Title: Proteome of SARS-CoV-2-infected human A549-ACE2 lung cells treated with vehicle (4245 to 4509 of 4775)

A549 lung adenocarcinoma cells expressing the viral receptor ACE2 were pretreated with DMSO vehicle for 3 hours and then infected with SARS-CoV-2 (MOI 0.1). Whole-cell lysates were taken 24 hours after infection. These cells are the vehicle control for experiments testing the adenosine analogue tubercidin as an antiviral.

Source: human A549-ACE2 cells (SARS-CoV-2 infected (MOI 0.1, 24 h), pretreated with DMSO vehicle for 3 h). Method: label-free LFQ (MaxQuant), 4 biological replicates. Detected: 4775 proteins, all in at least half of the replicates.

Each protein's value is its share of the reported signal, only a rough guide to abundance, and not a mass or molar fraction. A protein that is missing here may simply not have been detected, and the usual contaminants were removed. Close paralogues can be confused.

4245. ALKBH5, RNA demethylase ALKBH5 [Q6P6C2]; 5.7 ppm
4246. SLC38A10, Solute carrier family 38 member 10 [Q9HBR0]; 5.7 ppm, seen in 3 of 4
4247. TAF4, Transcription initiation factor TFIID subunit 4 [O00268]; 5.7 ppm
4248. SLC12A4, Solute carrier family 12 member 4 [Q9UP95]; 5.7 ppm, seen in 3 of 4
4249. ABCB10, ATP-binding cassette sub-family B member 10, mitochondrial [Q9NRK6]; 5.7 ppm
4250. MTFP1, Mitochondrial fission process protein 1 [Q9UDX5]; 5.7 ppm
4251. HDHD3, Haloacid dehalogenase-like hydrolase domain-containing protein 3 [Q9BSH5]; 5.6 ppm
4252. PSMG4, Proteasome assembly chaperone 4 [Q5JS54]; 5.6 ppm, seen in 3 of 4
4253. UIMC1, BRCA1-A complex subunit RAP80 [Q96RL1]; 5.6 ppm
4254. FARS2, Phenylalanine--tRNA ligase, mitochondrial [O95363]; 5.6 ppm
4255. EBP, 3-beta-hydroxysteroid-Delta(8),Delta(7)-isomerase [Q15125]; 5.6 ppm
4256. AGA, N(4)-(beta-N-acetylglucosaminyl)-L-asparaginase [P20933]; 5.6 ppm
4257. SSH3, Protein phosphatase Slingshot homolog 3 [Q8TE77]; 5.6 ppm, seen in 3 of 4
4258. GEMIN2, Gem-associated protein 2 [O14893]; 5.6 ppm, seen in 2 of 4
4259. ADO, 2-aminoethanethiol dioxygenase [Q96SZ5]; 5.6 ppm, seen in 3 of 4
4260. SFXN4, Sideroflexin-4 [Q6P4A7]; 5.6 ppm
4261. METTL14, N(6)-adenosine-methyltransferase non-catalytic subunit METTL14 [Q9HCE5]; 5.6 ppm, seen in 3 of 4
4262. KNSTRN, Small kinetochore-associated protein [Q9Y448]; 5.6 ppm
4263. AURKA, Aurora kinase A [O14965]; 5.6 ppm
4264. GFM2, Ribosome-releasing factor 2, mitochondrial [Q969S9]; 5.6 ppm
4265. SMYD3, Histone-lysine N-methyltransferase SMYD3 [Q9H7B4]; 5.6 ppm, seen in 3 of 4
4266. RNGTT, mRNA-capping enzyme [O60942]; 5.6 ppm
4267. SH3D19, SH3 domain-containing protein 19 [Q5HYK7]; 5.5 ppm
4268. AFAP1L2, Actin filament-associated protein 1-like 2 [Q8N4X5]; 5.5 ppm
4269. MED27, Mediator of RNA polymerase II transcription subunit 27 [Q6P2C8]; 5.5 ppm
4270. GPCPD1, Glycerophosphocholine phosphodiesterase GPCPD1 [Q9NPB8]; 5.5 ppm
4271. PDPR, Pyruvate dehydrogenase phosphatase regulatory subunit, mitochondrial [Q8NCN5]; 5.5 ppm, seen in 3 of 4
4272. PRUNE1, Exopolyphosphatase PRUNE1 [Q86TP1]; 5.5 ppm
4273. NRSN2, Neurensin-2 [Q9GZP1]; 5.5 ppm, seen in 3 of 4
4274. PDCD2L, Programmed cell death protein 2-like [Q9BRP1]; 5.5 ppm, seen in 2 of 4
4275. POLR2M, DNA-directed RNA polymerase II subunit GRINL1A [P0CAP2]; 5.5 ppm
4276. FCHO2, F-BAR domain only protein 2 [Q0JRZ9]; 5.5 ppm
4277. TLE3, Transducin-like enhancer protein 3 [Q04726]; 5.5 ppm
4278. OSMR, Oncostatin-M-specific receptor subunit beta [Q99650]; 5.5 ppm
4279. MPHOSPH8, M-phase phosphoprotein 8 [Q99549]; 5.5 ppm
4280. VPS50, Syndetin [Q96JG6]; 5.5 ppm, seen in 3 of 4
4281. SLC15A4, Solute carrier family 15 member 4 [Q8N697]; 5.5 ppm
4282. ZNF460, Zinc finger protein 460 [Q14592]; 5.5 ppm, seen in 3 of 4
4283. AFG2B, ATPase family gene 2 protein homolog B [Q9BVQ7]; 5.5 ppm, seen in 3 of 4
4284. DBT, Lipoamide acyltransferase component of branched-chain alpha-keto acid dehydrogenase complex, mitochondrial [P11182]; 5.5 ppm, seen in 3 of 4
4285. ATF7IP, Activating transcription factor 7-interacting protein 1 [Q6VMQ6]; 5.4 ppm
4286. CFAP20, Cilia- and flagella-associated protein 20 [Q9Y6A4]; 5.4 ppm, seen in 2 of 4
4287. LLPH, Protein LLP homolog [Q9BRT6]; 5.4 ppm, seen in 3 of 4
4288. NR2F2/NR2F1, COUP transcription factor 2 [P24468]; 5.4 ppm
4289. LRATD2, Protein LRATD2 [Q96KN1]; 5.4 ppm
4290. ATRN, Attractin [O75882]; 5.4 ppm
4291. TRIO, Triple functional domain protein [O75962]; 5.4 ppm
4292. MED21, Mediator of RNA polymerase II transcription subunit 21 [Q13503]; 5.4 ppm, seen in 3 of 4
4293. ODR4, Protein odr-4 homolog [Q5SWX8]; 5.4 ppm
4294. DEGS1, Sphingolipid delta(4)-desaturase DES1 [O15121]; 5.4 ppm
4295. STX3, Syntaxin-3 [Q13277]; 5.4 ppm, seen in 2 of 4
4296. DNLZ, DNL-type zinc finger protein [Q5SXM8]; 5.4 ppm, seen in 2 of 4
4297. VPS26C, Vacuolar protein sorting-associated protein 26C [O14972]; 5.4 ppm
4298. HDAC6, Protein deacetylase HDAC6 [Q9UBN7]; 5.3 ppm, seen in 3 of 4
4299. COG3, Conserved oligomeric Golgi complex subunit 3 [Q96JB2]; 5.3 ppm, seen in 3 of 4
4300. TYSND1, Peroxisomal leader peptide-processing protease [Q2T9J0]; 5.3 ppm
4301. RIOK1, Serine/threonine-protein kinase RIO1 [Q9BRS2]; 5.3 ppm
4302. ANKRD52, Serine/threonine-protein phosphatase 6 regulatory ankyrin repeat subunit C [Q8NB46]; 5.3 ppm
4303. MOCS3, Adenylyltransferase and sulfurtransferase MOCS3 [O95396]; 5.3 ppm
4304. FAM20B, Glycosaminoglycan xylosylkinase [O75063]; 5.3 ppm
4305. IRAK1, Interleukin-1 receptor-associated kinase 1 [P51617]; 5.3 ppm
4306. KIF22, Kinesin-like protein KIF22 [Q14807]; 5.3 ppm
4307. SAMD1, Sterile alpha motif domain-containing protein 1 [Q6SPF0]; 5.3 ppm
4308. CWC22, Pre-mRNA-splicing factor CWC22 homolog [Q9HCG8]; 5.3 ppm
4309. PIGO, GPI ethanolamine phosphate transferase 3, catalytic subunit [Q8TEQ8]; 5.3 ppm
4310. JUND, Transcription factor JunD [P17535]; 5.3 ppm
4311. LENG9, Leukocyte receptor cluster member 9 [Q96B70]; 5.3 ppm
4312. MKLN1, Muskelin [Q9UL63]; 5.3 ppm
4313. IQSEC2, IQ motif and SEC7 domain-containing protein 2 [Q5JU85]; 5.3 ppm
4314. ADD3, Gamma-adducin [Q9UEY8]; 5.2 ppm, seen in 3 of 4
4315. RAI1, Retinoic acid-induced protein 1 [Q7Z5J4]; 5.2 ppm
4316. B4GAT1, Beta-1,4-glucuronyltransferase 1 [O43505]; 5.2 ppm
4317. FTSJ1, tRNA (cytidine(32)/guanosine(34)-2'-O)-methyltransferase [Q9UET6]; 5.2 ppm
4318. EAPP, E2F-associated phosphoprotein [Q56P03]; 5.2 ppm
4319. POLR3D, DNA-directed RNA polymerase III subunit RPC4 [P05423]; 5.2 ppm
4320. TSR3, 18S rRNA aminocarboxypropyltransferase [Q9UJK0]; 5.2 ppm
4321. CBLL1, E3 ubiquitin-protein ligase Hakai [Q75N03]; 5.2 ppm
4322. RAPGEF6, Rap guanine nucleotide exchange factor 6 [Q8TEU7]; 5.2 ppm
4323. CIC, Protein capicua homolog [Q96RK0]; 5.2 ppm
4324. SLC12A7, Solute carrier family 12 member 7 [Q9Y666]; 5.2 ppm
4325. ERICH5, Glutamate-rich protein 5 [Q6P6B1]; 5.2 ppm
4326. ABCG2, Broad substrate specificity ATP-binding cassette transporter ABCG2 [Q9UNQ0]; 5.2 ppm
4327. ALG9, Alpha-1,2-mannosyltransferase ALG9 [Q9H6U8]; 5.2 ppm
4328. MGAT2, Alpha-1,6-mannosyl-glycoprotein 2-beta-N-acetylglucosaminyltransferase [Q10469]; 5.2 ppm
4329. DHX33, ATP-dependent RNA helicase DHX33 [Q9H6R0]; 5.1 ppm
4330. NAGLU, Alpha-N-acetylglucosaminidase [P54802]; 5.1 ppm
4331. ZNF687, Zinc finger protein 687 [Q8N1G0]; 5.1 ppm
4332. MTMR9, Myotubularin-related protein 9 [Q96QG7]; 5.1 ppm, seen in 3 of 4
4333. METTL26, Methyltransferase-like 26 [Q96S19]; 5.1 ppm
4334. INTS4, Integrator complex subunit 4 [Q96HW7]; 5.1 ppm
4335. UBL7, Ubiquitin-like protein 7 [Q96S82]; 5.1 ppm, seen in 3 of 4
4336. MED15, Mediator of RNA polymerase II transcription subunit 15 [Q96RN5]; 5.1 ppm
4337. TCF20, Transcription factor 20 [Q9UGU0]; 5.1 ppm
4338. MIS12, Protein MIS12 homolog [Q9H081]; 5.1 ppm
4339. OTUD7B, OTU domain-containing protein 7B [Q6GQQ9]; 5.1 ppm
4340. APC, Adenomatous polyposis coli protein [P25054]; 5.1 ppm, seen in 3 of 4
4341. BUD13, BUD13 homolog [Q9BRD0]; 5.1 ppm, seen in 3 of 4
4342. FLVCR1, Choline/ethanolamine transporter FLVCR1 [Q9Y5Y0]; 5.1 ppm, seen in 3 of 4
4343. IMPACT, Protein IMPACT [Q9P2X3]; 5.1 ppm
4344. MICAL3, [F-actin]-monooxygenase MICAL3 [Q7RTP6]; 5.1 ppm
4345. PRPF38A, Pre-mRNA-splicing factor 38A [Q8NAV1]; 5 ppm, seen in 3 of 4
4346. TTK, Dual specificity protein kinase TTK [P33981]; 5 ppm
4347. NGLY1, Peptide-N(4)-(N-acetyl-beta-glucosaminyl)asparagine amidase [Q96IV0]; 5 ppm, seen in 3 of 4
4348. TSEN54, tRNA-splicing endonuclease subunit Sen54 [Q7Z6J9]; 5 ppm, seen in 3 of 4
4349. RABGGTB, Geranylgeranyl transferase type-2 subunit beta [P53611]; 5 ppm
4350. RHOT1, Mitochondrial Rho GTPase 1 [Q8IXI2]; 5 ppm
4351. ZNF330, Zinc finger protein 330 [Q9Y3S2]; 5 ppm
4352. NDUFB1, NADH dehydrogenase [ubiquinone] 1 beta subcomplex subunit 1 [O75438]; 5 ppm
4353. WRAP53, Telomerase Cajal body protein 1 [Q9BUR4]; 5 ppm
4354. CDH17, Cadherin-17 [Q12864]; 5 ppm
4355. WDFY1, WD repeat and FYVE domain-containing protein 1 [Q8IWB7]; 5 ppm, seen in 2 of 4
4356. PMS2, Mismatch repair endonuclease PMS2 [P54278]; 5 ppm
4357. DNTTIP1, Deoxynucleotidyltransferase terminal-interacting protein 1 [Q9H147]; 5 ppm, seen in 3 of 4
4358. NFXL1, NF-X1-type zinc finger protein NFXL1 [Q6ZNB6]; 5 ppm
4359. UNG, Uracil-DNA glycosylase [P13051]; 5 ppm
4360. PARP14, Protein mono-ADP-ribosyltransferase PARP14 [Q460N5]; 5 ppm, seen in 3 of 4
4361. INTS6, Integrator complex subunit 6 [Q9UL03]; 5 ppm, seen in 3 of 4
4362. PANK2, Pantothenate kinase 2, mitochondrial [Q9BZ23]; 4.9 ppm
4363. NEU1, Sialidase-1 [Q99519]; 4.9 ppm
4364. PFKFB2, 6-phosphofructo-2-kinase/fructose-2,6-bisphosphatase 2 [O60825]; 4.9 ppm
4365. SP100, Nuclear autoantigen Sp-100 [P23497]; 4.9 ppm
4366. ATG5, Autophagy protein 5 [Q9H1Y0]; 4.9 ppm
4367. C19orf25, UPF0449 protein C19orf25 [Q9UFG5]; 4.8 ppm
4368. CUEDC1, CUE domain-containing protein 1 [Q9NWM3]; 4.8 ppm
4369. CLDN1, Claudin-1 [O95832]; 4.8 ppm
4370. MBP, Myelin basic protein [P02686]; 4.8 ppm
4371. RBM45, RNA-binding protein 45 [Q8IUH3]; 4.8 ppm
4372. COG2, Conserved oligomeric Golgi complex subunit 2 [Q14746]; 4.8 ppm
4373. IRAK4, Interleukin-1 receptor-associated kinase 4 [Q9NWZ3]; 4.8 ppm
4374. NBAS, NBAS subunit of NRZ tethering complex [A2RRP1]; 4.8 ppm
4375. IBTK, Inhibitor of Bruton tyrosine kinase [Q9P2D0]; 4.8 ppm, seen in 3 of 4
4376. MYL6B, Myosin light chain 6B [P14649]; 4.8 ppm, seen in 3 of 4
4377. PRR12, Proline-rich protein 12 [Q9ULL5]; 4.8 ppm
4378. WWC1, Protein KIBRA [Q8IX03]; 4.8 ppm
4379. TNRC6B, Trinucleotide repeat-containing gene 6B protein [Q9UPQ9]; 4.8 ppm
4380. MIB1, E3 ubiquitin-protein ligase MIB1 [Q86YT6]; 4.8 ppm
4381. NRG1, Pro-neuregulin-1, membrane-bound isoform [Q02297]; 4.8 ppm
4382. MOCOS, Molybdenum cofactor sulfurase [Q96EN8]; 4.8 ppm, seen in 3 of 4
4383. UBP1, Upstream-binding protein 1 [Q9NZI7]; 4.7 ppm, seen in 3 of 4
4384. TIMM29, Mitochondrial import inner membrane translocase subunit Tim29 [Q9BSF4]; 4.7 ppm
4385. CCDC88B, Coiled-coil domain-containing protein 88B [A6NC98]; 4.7 ppm, seen in 3 of 4
4386. PLEKHA5, Pleckstrin homology domain-containing family A member 5 [Q9HAU0]; 4.7 ppm
4387. ZNHIT3, Zinc finger HIT domain-containing protein 3 [Q15649]; 4.7 ppm
4388. PTEN, Phosphatidylinositol 3,4,5-trisphosphate 3-phosphatase and dual-specificity protein phosphatase PTEN [P60484]; 4.7 ppm, seen in 3 of 4
4389. ERF, ETS domain-containing transcription factor ERF [P50548]; 4.7 ppm, seen in 3 of 4
4390. RPS6KA4, Ribosomal protein S6 kinase alpha-4 [O75676]; 4.7 ppm
4391. SERPINB8, Serpin B8 [P50452]; 4.7 ppm
4392. RNF10, E3 ubiquitin-protein ligase RNF10 [Q8N5U6]; 4.7 ppm, seen in 3 of 4
4393. FIBP, Acidic fibroblast growth factor intracellular-binding protein [O43427]; 4.7 ppm
4394. NIPBL, Nipped-B-like protein [Q6KC79]; 4.7 ppm, seen in 3 of 4
4395. BRD2, Bromodomain-containing protein 2 [P25440]; 4.7 ppm
4396. CEP131, Centrosomal protein of 131 kDa [Q9UPN4]; 4.7 ppm, seen in 3 of 4
4397. MPDU1, Mannose-P-dolichol utilization defect 1 protein [O75352]; 4.7 ppm
4398. USP32, Ubiquitin carboxyl-terminal hydrolase 32 [Q8NFA0]; 4.7 ppm
4399. RTN4RL2, Reticulon-4 receptor-like 2 [Q86UN3]; 4.7 ppm, seen in 3 of 4
4400. ZFP36L1, mRNA decay activator protein ZFP36L1 [Q07352]; 4.7 ppm, seen in 3 of 4
4401. ATP6V0A2, V-type proton ATPase 116 kDa subunit a 2 [Q9Y487]; 4.7 ppm
4402. CCDC88A, Girdin [Q3V6T2]; 4.7 ppm, seen in 3 of 4
4403. MAZ, Myc-associated zinc finger protein [P56270]; 4.7 ppm, seen in 2 of 4
4404. PTCD1, Pentatricopeptide repeat-containing protein 1, mitochondrial [O75127]; 4.7 ppm, seen in 2 of 4
4405. FOSL2, Fos-related antigen 2 [P15408]; 4.6 ppm
4406. DAP, Death-associated protein 1 [P51397]; 4.6 ppm, seen in 3 of 4
4407. PDCD4, Programmed cell death protein 4 [Q53EL6]; 4.6 ppm
4408. MOCS2, Molybdopterin synthase catalytic subunit [O96007]; 4.6 ppm
4409. TOP3B, DNA topoisomerase 3-beta-1 [O95985]; 4.6 ppm
4410. MECR, Enoyl-[acyl-carrier-protein] reductase, mitochondrial [Q9BV79]; 4.6 ppm, seen in 3 of 4
4411. TPCN1, Two pore channel protein 1 [Q9ULQ1]; 4.6 ppm, seen in 3 of 4
4412. MRPL40, Large ribosomal subunit protein mL40 [Q9NQ50]; 4.6 ppm, seen in 3 of 4
4413. DPH1, 2-(3-amino-3-carboxypropyl)histidine synthase subunit 1 [Q9BZG8]; 4.6 ppm
4414. STK32C, Serine/threonine-protein kinase 32C [Q86UX6]; 4.6 ppm
4415. TDP1, Tyrosyl-DNA phosphodiesterase 1 [Q9NUW8]; 4.5 ppm
4416. UFSP2, Ufm1-specific protease 2 [Q9NUQ7]; 4.5 ppm, seen in 3 of 4
4417. VEZT, Vezatin [Q9HBM0]; 4.5 ppm
4418. POLR3A, DNA-directed RNA polymerase III subunit RPC1 [O14802]; 4.5 ppm, seen in 3 of 4
4419. MGA, MAX gene-associated protein [Q8IWI9]; 4.5 ppm
4420. TBC1D24, TBC1 domain family member 24 [Q9ULP9]; 4.5 ppm, seen in 3 of 4
4421. LHPP, Phospholysine phosphohistidine inorganic pyrophosphate phosphatase [Q9H008]; 4.5 ppm
4422. PDCL, Phosducin-like protein [Q13371]; 4.5 ppm
4423. BLOC1S1, Biogenesis of lysosome-related organelles complex 1 subunit 1 [P78537]; 4.5 ppm, seen in 3 of 4
4424. KDM2A, Lysine-specific demethylase 2A [Q9Y2K7]; 4.5 ppm
4425. CDYL, Chromodomain Y-like protein [Q9Y232]; 4.5 ppm
4426. RPAIN, RPA-interacting protein [Q86UA6]; 4.5 ppm, seen in 3 of 4
4427. STXBP4, Syntaxin-binding protein 4 [Q6ZWJ1]; 4.5 ppm, seen in 2 of 4
4428. PHF23, PHD finger protein 23 [Q9BUL5]; 4.5 ppm, seen in 3 of 4
4429. PUDP, Pseudouridine-5'-phosphatase [Q08623]; 4.5 ppm, seen in 2 of 4
4430. URB1, Nucleolar pre-ribosomal-associated protein 1 [O60287]; 4.5 ppm, seen in 2 of 4
4431. SEPTIN6, Septin-6 [Q14141]; 4.5 ppm
4432. TRAPPC11, Trafficking protein particle complex subunit 11 [Q7Z392]; 4.5 ppm
4433. TAF6, Transcription initiation factor TFIID subunit 6 [P49848]; 4.5 ppm
4434. USP16, Ubiquitin carboxyl-terminal hydrolase 16 [Q9Y5T5]; 4.4 ppm
4435. NSUN4, 5-cytosine rRNA methyltransferase NSUN4 [Q96CB9]; 4.4 ppm, seen in 2 of 4
4436. THEM4, Acyl-coenzyme A thioesterase THEM4 [Q5T1C6]; 4.4 ppm
4437. SNX18, Sorting nexin-18 [Q96RF0]; 4.4 ppm
4438. SNCA, Alpha-synuclein [P37840]; 4.4 ppm
4439. DPCD, Protein DPCD [Q9BVM2]; 4.4 ppm, seen in 3 of 4
4440. C5orf22, UPF0489 protein C5orf22 [Q49AR2]; 4.4 ppm, seen in 3 of 4
4441. ABI2, Abl interactor 2 [Q9NYB9]; 4.4 ppm, seen in 3 of 4
4442. CYP20A1, Cytochrome P450 20A1 [Q6UW02]; 4.4 ppm
4443. TSKU, Tsukushi [Q8WUA8]; 4.4 ppm
4444. POGLUT3, Protein O-glucosyltransferase 3 [Q7Z4H8]; 4.4 ppm, seen in 3 of 4
4445. AMD1, S-adenosylmethionine decarboxylase proenzyme [P17707]; 4.4 ppm
4446. PAAF1, Proteasomal ATPase-associated factor 1 [Q9BRP4]; 4.4 ppm
4447. DOCK1, Dedicator of cytokinesis protein 1 [Q14185]; 4.4 ppm
4448. ZBTB11, Zinc finger and BTB domain-containing protein 11 [O95625]; 4.4 ppm
4449. PPP1R21, Protein phosphatase 1 regulatory subunit 21 [Q6ZMI0]; 4.3 ppm
4450. PLAU, Urokinase-type plasminogen activator [P00749]; 4.3 ppm, seen in 3 of 4
4451. PSMG3, Proteasome assembly chaperone 3 [Q9BT73]; 4.3 ppm
4452. UQCC2, Ubiquinol-cytochrome c reductase complex assembly factor 2 [Q9BRT2]; 4.3 ppm
4453. GRB14, Growth factor receptor-bound protein 14 [Q14449]; 4.3 ppm
4454. EHMT2, Histone-lysine N-methyltransferase EHMT2 [Q96KQ7]; 4.3 ppm
4455. TEFM, Transcription elongation factor, mitochondrial [Q96QE5]; 4.3 ppm
4456. MAFK, Transcription factor MafK [O60675]; 4.3 ppm, seen in 2 of 4
4457. KIAA2013, Uncharacterized protein KIAA2013 [Q8IYS2]; 4.3 ppm
4458. ANXA13, Annexin A13 [P27216]; 4.3 ppm
4459. GUSB, Beta-glucuronidase [P08236]; 4.3 ppm
4460. KIFAP3, Kinesin-associated protein 3 [Q92845]; 4.2 ppm
4461. PCID2, PCI domain-containing protein 2 [Q5JVF3]; 4.2 ppm, seen in 2 of 4
4462. DOHH, Deoxyhypusine hydroxylase [Q9BU89]; 4.2 ppm
4463. VANGL1, Vang-like protein 1 [Q8TAA9]; 4.2 ppm, seen in 3 of 4
4464. EXOG, Nuclease EXOG, mitochondrial [Q9Y2C4]; 4.2 ppm
4465. RALBP1, RalA-binding protein 1 [Q15311]; 4.2 ppm
4466. KIF16B, Kinesin-like protein KIF16B [Q96L93]; 4.2 ppm
4467. SLC39A6, Zinc transporter ZIP6 [Q13433]; 4.2 ppm, seen in 2 of 4
4468. DGAT1, Diacylglycerol O-acyltransferase 1 [O75907]; 4.2 ppm, seen in 2 of 4
4469. SPDL1, Protein Spindly [Q96EA4]; 4.2 ppm
4470. SDF2, Stromal cell-derived factor 2 [Q99470]; 4.2 ppm, seen in 2 of 4
4471. DOCK10, Dedicator of cytokinesis protein 10 [Q96BY6]; 4.2 ppm
4472. GPAT3, Glycerol-3-phosphate acyltransferase 3 [Q53EU6]; 4.2 ppm, seen in 2 of 4
4473. WAPL, Wings apart-like protein homolog [Q7Z5K2]; 4.2 ppm, seen in 2 of 4
4474. VRK2, Serine/threonine-protein kinase VRK2 [Q86Y07]; 4.1 ppm, seen in 3 of 4
4475. PKD2, Polycystin-2 [Q13563]; 4.1 ppm, seen in 2 of 4
4476. PTRH1, Peptidyl-tRNA hydrolase [Q86Y79]; 4.1 ppm, seen in 2 of 4
4477. ERCC5, DNA excision repair protein ERCC-5 [P28715]; 4 ppm
4478. SRBD1, S1 RNA-binding domain-containing protein 1 [Q8N5C6]; 4 ppm
4479. BUB1B, Mitotic checkpoint serine/threonine-protein kinase BUB1 beta [O60566]; 4 ppm, seen in 3 of 4
4480. MNAT1, CDK-activating kinase assembly factor MAT1 [P51948]; 4 ppm, seen in 3 of 4
4481. MED18, Mediator of RNA polymerase II transcription subunit 18 [Q9BUE0]; 4 ppm, seen in 2 of 4
4482. PTPRS, Receptor-type tyrosine-protein phosphatase S [Q13332]; 4 ppm, seen in 3 of 4
4483. ACTMAP, Actin maturation protease [Q5BKX5]; 4 ppm, seen in 3 of 4
4484. COMMD8, COMM domain-containing protein 8 [Q9NX08]; 4 ppm, seen in 2 of 4
4485. CCDC127, Coiled-coil domain-containing protein 127 [Q96BQ5]; 4 ppm, seen in 3 of 4
4486. EEF1AKMT2, EEF1A lysine methyltransferase 2 [Q5JPI9]; 4 ppm, seen in 3 of 4
4487. INTS1, Integrator complex subunit 1 [Q8N201]; 4 ppm
4488. DHPS, Deoxyhypusine synthase [P49366]; 4 ppm
4489. WDR89, WD repeat-containing protein 89 [Q96FK6]; 4 ppm, seen in 3 of 4
4490. NEPRO, Nucleolus and neural progenitor protein [Q6NW34]; 4 ppm
4491. KCTD15, BTB/POZ domain-containing protein KCTD15 [Q96SI1]; 3.9 ppm, seen in 3 of 4
4492. CDK4, Cyclin-dependent kinase 4 [P11802]; 3.9 ppm, seen in 2 of 4
4493. RASA1, Ras GTPase-activating protein 1 [P20936]; 3.9 ppm, seen in 2 of 4
4494. SNRNP27, U4/U6.U5 small nuclear ribonucleoprotein 27 kDa protein [Q8WVK2]; 3.9 ppm
4495. PAXBP1, PAX3- and PAX7-binding protein 1 [Q9Y5B6]; 3.9 ppm, seen in 3 of 4
4496. ABCB7, Iron-sulfur clusters transporter ABCB7, mitochondrial [O75027]; 3.9 ppm, seen in 3 of 4
4497. GJA1, Gap junction alpha-1 protein [P17302]; 3.9 ppm
4498. ARMC6, Armadillo repeat-containing protein 6 [Q6NXE6]; 3.9 ppm, seen in 3 of 4
4499. KMT2A, Histone-lysine N-methyltransferase 2A [Q03164]; 3.9 ppm, seen in 3 of 4
4500. ADGRG6, Adhesion G-protein coupled receptor G6 [Q86SQ4]; 3.9 ppm, seen in 3 of 4
4501. CDCA2, Cell division cycle-associated protein 2 [Q69YH5]; 3.9 ppm
4502. FLRT3, Leucine-rich repeat transmembrane protein FLRT3 [Q9NZU0]; 3.9 ppm
4503. PRPF38B, Pre-mRNA-splicing factor 38B [Q5VTL8]; 3.9 ppm, seen in 3 of 4
4504. TMEM65, Transmembrane protein 65 [Q6PI78]; 3.9 ppm
4505. NAA20, N-alpha-acetyltransferase 20 [P61599]; 3.9 ppm, seen in 2 of 4
4506. CENPU, Centromere protein U [Q71F23]; 3.9 ppm, seen in 3 of 4
4507. CCDC90B, Coiled-coil domain-containing protein 90B, mitochondrial [Q9GZT6]; 3.9 ppm, seen in 2 of 4
4508. DHRS7B, Dehydrogenase/reductase SDR family member 7B [Q6IAN0]; 3.9 ppm
4509. RNF5, E3 ubiquitin-protein ligase RNF5 [Q99942]; 3.8 ppm